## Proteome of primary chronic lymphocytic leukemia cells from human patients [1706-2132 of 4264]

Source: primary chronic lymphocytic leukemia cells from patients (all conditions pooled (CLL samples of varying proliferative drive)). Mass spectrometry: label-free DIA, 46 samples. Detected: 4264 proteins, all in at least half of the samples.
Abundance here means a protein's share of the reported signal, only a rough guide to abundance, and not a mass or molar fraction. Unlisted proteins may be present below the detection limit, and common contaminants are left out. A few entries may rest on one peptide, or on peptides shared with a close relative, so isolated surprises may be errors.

PFN2: 50 ppm; PDE12: 50 ppm; BOP1: 50 ppm; DERA: 50 ppm; FRG1: 50 ppm; DYNLRB1: 50 ppm; DIAPH1: 50 ppm; PDP1: 50 ppm; PEPD: 50 ppm; SMNDC1: 49 ppm; DCTN3: 49 ppm; REXO2: 49 ppm; CLPP: 49 ppm; HYOU1: 49 ppm; CSNK2A1: 49 ppm; ERP44: 49 ppm; KIF2A: 49 ppm; IGHD: 49 ppm; WDR5: 49 ppm; CCDC124: 49 ppm; STXBP2: 49 ppm; UPF1: 49 ppm; RBBP7: 49 ppm; FLI1: 49 ppm; HAGH: 49 ppm; UBE2E1: 49 ppm; PRKD2: 49 ppm; NPLOC4: 49 ppm.
STT3B: 49 ppm; DNAJB1: 49 ppm; RAB18: 49 ppm; BUD31: 49 ppm; MAP2K3: 49 ppm; CCDC6: 49 ppm; BROX: 49 ppm; NUP205: 49 ppm; SERPINB8: 49 ppm; PPM1B: 48 ppm; KPNA6: 48 ppm; MPG: 48 ppm; GMIP: 48 ppm; RFC4: 48 ppm; SCFD1: 48 ppm; ITGB1: 48 ppm; CD81: 48 ppm; GIMAP4: 48 ppm; TBL1XR1: 48 ppm; DIS3: 48 ppm; LSM2: 48 ppm; DRG1: 48 ppm; ACSL3: 48 ppm; TIMM10: 48 ppm; TMEM205: 48 ppm; RABEP2: 48 ppm; PRCP: 48 ppm; GATAD2B: 48 ppm.
CHMP5: 48 ppm; PELP1: 48 ppm; ADSS2: 48 ppm; TP53BP1: 48 ppm; FTL: 48 ppm; RBM15: 48 ppm; TXNRD2: 48 ppm; URM1: 48 ppm; MRPL11: 48 ppm; ATP6V0D1: 47 ppm; CIAPIN1: 47 ppm; SLC35A4: 47 ppm; NDUFA11: 47 ppm; EXOSC6: 47 ppm; ZNF22: 47 ppm; MDP1: 47 ppm; TRUB1: 47 ppm; COQ8A: 47 ppm; Y-FGCZCont00373: 47 ppm; AGL: 47 ppm; ERO1A: 47 ppm; MARCKSL1: 47 ppm; ASH2L: 47 ppm; PPM1G: 47 ppm; SIPA1: 47 ppm; CSTF2T: 47 ppm; AGFG1: 47 ppm; NEK9: 47 ppm.
AIMP1: 47 ppm; CASP1: 47 ppm; PLEK: 47 ppm; PBDC1: 47 ppm; PFDN1: 47 ppm; LAMTOR3: 47 ppm; SUGT1: 47 ppm; STAT5A: 47 ppm; NOSIP: 47 ppm; CDK11B: 46 ppm; EXOSC4: 46 ppm; EIF1B/EIF1: 46 ppm; RFC2: 46 ppm; ALDH3A2: 46 ppm; BSG: 46 ppm; HYPK: 46 ppm; NT5DC1: 46 ppm; EXOSC10: 46 ppm; MAPK3: 46 ppm; MED1: 46 ppm; APOOL: 46 ppm; FCER2: 46 ppm; MICOS13: 46 ppm; HDDC2: 46 ppm; COPS4: 46 ppm; SAP30BP: 46 ppm; HGS: 46 ppm; CLNS1A: 45 ppm.
JPT1: 45 ppm; EIF5: 45 ppm; EXOSC9: 45 ppm; OGT: 45 ppm; TRIM22: 45 ppm; PUS1: 45 ppm; SUPT4H1: 45 ppm; RAP2B: 45 ppm; FCGR2B: 45 ppm; MX2: 45 ppm; DRAP1: 45 ppm; INPP5F: 45 ppm; CPOX: 45 ppm; IKBKB: 45 ppm; EPS15: 45 ppm; ALDH2: 45 ppm; NCF1: 45 ppm; TRIM25: 45 ppm; UBE2Z: 45 ppm; CHLSN: 45 ppm; WDR82: 45 ppm; RUFY1: 45 ppm; LRCH4: 45 ppm; ARHGAP30: 44 ppm; CLC: 44 ppm; THOC2: 44 ppm; SEC16A: 44 ppm; KYNU: 44 ppm.
NFATC1: 44 ppm; NUDCD2: 44 ppm; WDFY1: 44 ppm; ACAT2: 44 ppm; FAHD1: 44 ppm; TLE1: 44 ppm; Y-FGCZCont00301: 44 ppm; HNRNPH2: 44 ppm; STRAP: 44 ppm; DDRGK1: 44 ppm; TTLL12: 44 ppm; MAP4K1: 44 ppm; EVI2B: 44 ppm; PTRHD1: 44 ppm; SUMO2: 44 ppm; MAPK14: 44 ppm; MORC3: 44 ppm; FUBP3: 44 ppm; LAMTOR2: 44 ppm; NUP160: 44 ppm; EDC4: 44 ppm; PCBD1: 43 ppm; IRF3: 43 ppm; BDH1: 43 ppm; LACTB: 43 ppm; DDI2: 43 ppm; MESD: 43 ppm; CAPRIN1: 43 ppm.
MRPL19: 43 ppm; TPP2: 43 ppm; BCL7C: 43 ppm; IBA57: 43 ppm; LYPLA2: 43 ppm; EEF1E1: 43 ppm; NME3: 43 ppm; HDHD5: 43 ppm; QDPR: 43 ppm; NCF2: 43 ppm; ZNF428: 43 ppm; BRK1: 43 ppm; COASY: 43 ppm; NUP54: 43 ppm; CHAMP1: 43 ppm; GCHFR: 43 ppm; EIF4EBP1: 43 ppm; MGST3: 43 ppm; ACAP1: 43 ppm; CSTF3: 43 ppm; USP9X: 43 ppm; NDUFB5: 43 ppm; H1-0: 43 ppm; XPO7: 42 ppm; ACBD3: 42 ppm; KGD4: 42 ppm; ARL6IP1: 42 ppm; GIT2: 42 ppm.
AK1: 42 ppm; MRE11: 42 ppm; XPNPEP1: 42 ppm; CYBC1: 42 ppm; GABPB1: 42 ppm; MTX2: 42 ppm; ARHGEF7: 42 ppm; DNAJA1: 42 ppm; NDRG1: 42 ppm; TMEM263: 42 ppm; FNTA: 42 ppm; RBM7: 42 ppm; NAPRT: 42 ppm; SUPV3L1: 42 ppm; DENR: 41 ppm; DFFA: 41 ppm; HUWE1: 41 ppm; PPP1R8: 41 ppm; RRP12: 41 ppm; TBC1D15: 41 ppm; SRP54: 41 ppm; SEH1L: 41 ppm; ZYX: 41 ppm; WDR81: 41 ppm; RNASET2: 41 ppm; HPRT1: 41 ppm; CTTN: 41 ppm; GLRX5: 41 ppm.
ATP6V1E1: 41 ppm; NDUFS6: 41 ppm; TPRKB: 41 ppm; MPV17: 41 ppm; RRM2B: 41 ppm; TIMM44: 41 ppm; PPIE: 41 ppm; CD2BP2: 41 ppm; NFATC2: 41 ppm; BLMH: 41 ppm; RAB8B: 40 ppm; TAF15: 40 ppm; RAP1GDS1: 40 ppm; ATP13A1: 40 ppm; GGA3: 40 ppm; NDUFAF2: 40 ppm; ITPR1: 40 ppm; EBNA1BP2: 40 ppm; VAV1: 40 ppm; SIN3A: 40 ppm; CPSF2: 40 ppm; TUBAL3: 40 ppm; RSRC2: 40 ppm; CIAO2A: 40 ppm; GLRX: 40 ppm; VPS4A: 40 ppm; ATPAF2: 40 ppm; PTPN7: 40 ppm.
TERF2: 40 ppm; CHDH: 40 ppm; ERGIC1: 40 ppm; SAP18: 40 ppm; CCNK: 40 ppm; EXOSC1: 40 ppm; TMEM33: 40 ppm; GGA2: 40 ppm; FLII: 40 ppm; GMEB1: 40 ppm; STAM: 40 ppm; CD79A: 39 ppm; RAB10: 39 ppm; MMUT: 39 ppm; DENND4B: 39 ppm; EIF4G1: 39 ppm; DTYMK: 39 ppm; PLEKHF2: 39 ppm; PTGES2: 39 ppm; VRK1: 39 ppm; SAR1B: 39 ppm; RMDN1: 39 ppm; NKTR: 39 ppm; UCHL3: 39 ppm; PPBP: 39 ppm; ACYP1: 39 ppm; AP1G2: 39 ppm; CDC40: 39 ppm.
TMED8: 39 ppm; BLVRA: 39 ppm; SPAG9: 39 ppm; TAOK3: 39 ppm; MEF2C: 39 ppm; NUP133: 39 ppm; ATXN2L: 39 ppm; DPM3: 39 ppm; MRPL38: 39 ppm; USP11: 39 ppm; FUNDC2: 39 ppm; FXN: 39 ppm; PHC3: 38 ppm; PRKAG1: 38 ppm; METAP1: 38 ppm; SCAF11: 38 ppm; MAP3K5: 38 ppm; XRCC1: 38 ppm; PCBP3: 38 ppm; RTF1: 38 ppm; NDUFA3: 38 ppm; KRR1: 38 ppm; PHF1: 38 ppm; AP1S1: 38 ppm; ENY2: 38 ppm; PFN3: 38 ppm; QKI: 38 ppm; POLR2G: 38 ppm.
FKBP8: 38 ppm; BTLA: 38 ppm; COPS3: 38 ppm; GALK1: 38 ppm; MCEE: 38 ppm; PNPT1: 38 ppm; NUCB1: 38 ppm; PRKRA: 38 ppm; SYMPK: 38 ppm; TOMM40: 37 ppm; MCM6: 37 ppm; CARD11: 37 ppm; CTCF: 37 ppm; SDF2L1: 37 ppm; MTCL2: 37 ppm; SMARCD2: 37 ppm; SCAMP3: 37 ppm; FLYWCH2: 37 ppm; BST2: 37 ppm; NDRG3: 37 ppm; PPP1R18: 37 ppm; ROCK1: 37 ppm; PSMB7: 37 ppm; GTPBP1: 37 ppm; PRDX4: 37 ppm; WTAP: 37 ppm; EML3: 37 ppm; NFKB2: 37 ppm.
COPS5: 37 ppm; MAVS: 37 ppm; TMA16: 37 ppm; FAM3C: 37 ppm; THOC6: 37 ppm; UBR4: 37 ppm; GMFB: 37 ppm; BRIX1: 37 ppm; MT-CO3: 37 ppm; BMI1: 37 ppm; KCNAB2: 37 ppm; NMNAT1: 37 ppm; RAB35: 37 ppm; NUDT16L1: 37 ppm; CPPED1: 36 ppm; ACAD9: 36 ppm; DTD1: 36 ppm; RAB29: 36 ppm; GBP1: 36 ppm; RBM42: 36 ppm; ARID1A: 36 ppm; LIMS1: 36 ppm; POU2F2: 36 ppm; DDX27: 36 ppm; NUP214: 36 ppm; TRAPPC5: 36 ppm; AP1S2: 36 ppm; OSBP: 36 ppm.
PRMT5: 36 ppm; DGUOK: 36 ppm; PRF1: 36 ppm; PDHX: 36 ppm; STAP1: 36 ppm; ALDH18A1: 36 ppm; NT5C2: 36 ppm; MGMT: 36 ppm; SPCS1: 36 ppm; SEC23IP: 36 ppm; ALDH4A1: 36 ppm; CHMP7: 36 ppm; RFC5: 36 ppm; EXOSC7: 36 ppm; SIRT5: 36 ppm; REL: 36 ppm; ZFR: 36 ppm; DCTN1: 36 ppm; LANCL2: 36 ppm; THOC3: 36 ppm; DIDO1: 36 ppm; SMAD2: 35 ppm; SLC25A20: 35 ppm; TMED2: 35 ppm; PKIG: 35 ppm; IPO7: 35 ppm; MSI2: 35 ppm; SLC25A19: 35 ppm.
MYO18A: 35 ppm; CFDP1: 35 ppm; TBC1D22A: 35 ppm; QNG1: 35 ppm; PITPNA: 35 ppm; NDUFAF3: 35 ppm; COA6: 35 ppm; NEK7: 35 ppm; GLIPR2: 35 ppm; CARS2: 35 ppm; ESYT2: 35 ppm; DMAP1: 35 ppm; LSM12: 34 ppm; XPOT: 34 ppm; CDC42SE2: 34 ppm; VPS18: 34 ppm; METTL16: 34 ppm; GIT1: 34 ppm; CDC73: 34 ppm; PLAA: 34 ppm; PITRM1: 34 ppm; METTL3: 34 ppm; GSTM1: 34 ppm; NELFE: 34 ppm; NAT10: 34 ppm; STAT3: 34 ppm; YKT6: 34 ppm; TXNRD1: 34 ppm.
MSH2: 34 ppm; DDX47: 34 ppm; VAV2: 34 ppm; PRTN3: 34 ppm; ISCA2: 34 ppm; POLR2H: 34 ppm; CLN5: 34 ppm.